**Protein LOC100911774 (LOC100911774), Rattus norvegicus**

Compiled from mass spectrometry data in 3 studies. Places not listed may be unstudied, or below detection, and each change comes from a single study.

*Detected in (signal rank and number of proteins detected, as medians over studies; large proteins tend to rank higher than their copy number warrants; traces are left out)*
- oligodendrocyte precursor cells [#410 of 3400 (1 study)]
- cardiomyocytes [#1200 of 5500 (1 study)]
- R28 cells [#2800 of 4200 (1 study)]